**Equus caballus Uncharacterized protein (CXADR)**

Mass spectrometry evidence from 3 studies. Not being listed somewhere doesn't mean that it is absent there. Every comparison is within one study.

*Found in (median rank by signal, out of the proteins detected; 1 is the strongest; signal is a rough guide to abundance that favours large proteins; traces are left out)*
right atrium	#1300 of 4800 (1 study)
left ventricle	#1300 of 4500 (1 study)
right ventricle	#1500 of 4600 (1 study)
left atrium	#1400 of 3500 (2 studies, 1300 to 1500)
myofibroblasts	#1500 of 3200 (1 study)